Dermatan-sulfate epimerase (Dse), Mus musculus

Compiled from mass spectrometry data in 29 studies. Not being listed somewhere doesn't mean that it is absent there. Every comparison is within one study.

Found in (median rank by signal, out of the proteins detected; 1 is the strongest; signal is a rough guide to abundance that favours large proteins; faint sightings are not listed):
• fibroblasts — no. 2900 of 7900 (1 study)
• liver sinusoidal endothelial cells — no. 2900 of 6500 (1 study)
• CD8+ T cells — no. 3700 of 7700 (1 study)
• bone marrow-derived macrophages — no. 3800 of 7800 (3 studies, 3000 to 4100)
• embryonic fibroblasts — no. 3900 of 7700 (7 studies, 3400 to 5100)
• lung fibroblasts — no. 3800 of 7100 (1 study)
• tenocytes — no. 3800 of 6200 (1 study)
• subcutaneous adipose tissue — no. 4600 of 8700 (1 study)
• splenic red pulp macrophages — no. 4000 of 6400 (1 study)
• C2C12 cells — no. 4300 of 7200 (1 study)
• preosteoclasts — no. 3800 of 5600 (1 study)
• J774A.1 cells — no. 4000 of 5900 (1 study)
• visceral adipose tissue — no. 4900 of 8700 (1 study)
• dorsal root ganglion — no. 5000 of 8800 (2 studies, 5000 to 5100)
• B16-F10 cells — no. 5000 of 7400 (1 study)
• lung — no. 5800 of 9700 (1 study)
• glomeruli — no. 6700 of 9700 (1 study)

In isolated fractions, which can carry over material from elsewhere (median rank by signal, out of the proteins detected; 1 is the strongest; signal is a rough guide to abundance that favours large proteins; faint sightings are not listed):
• C2C12 cells, nucleus — no. 1500 of 5800 (1 study)

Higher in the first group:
• C2C12 mouse myoblast cells; Zbed6 knockout vs wild type: 2.1-fold
• immortalized adult-derived mouse microglial (IMG) cells; interleukin-4 (24 h) vs untreated, in wild type cells: 2.4-fold (n=3)
• immortalized adult-derived mouse microglial (IMG) cells; interleukin-4 (24 h) vs untreated, in Kdm5b knockout cells: 2.3-fold (n=3)

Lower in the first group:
• mouse embryonic fibroblasts and early iPSC colonies during reprogramming with Yamanaka factors; day 3 vs day 0 of reprogramming, CYLD-deficient: 2.2-fold (n=3)
• Hoxb8-immortalized myeloid progenitors from C57BL/6 mice differentiated into macrophages in culture; CCDC134 knockout vs control sgRen: 1.6-fold (n=4)

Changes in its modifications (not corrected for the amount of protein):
• S797 phosphorylation (Q8BLI4): quiescent primary lung fibroblasts from mice, grown to confluence in culture; 32 °C vs 37 °C, both in 350 mOsm/l medium: 1.7-fold higher (n=2)
• T786 phosphorylation (Q8BLI4): ULK1/ULK2 double knockout mouse embryonic fibroblasts; human ULK1 re-expression vs vector control, both starved in HBSS: 4.4-fold lower (n=5)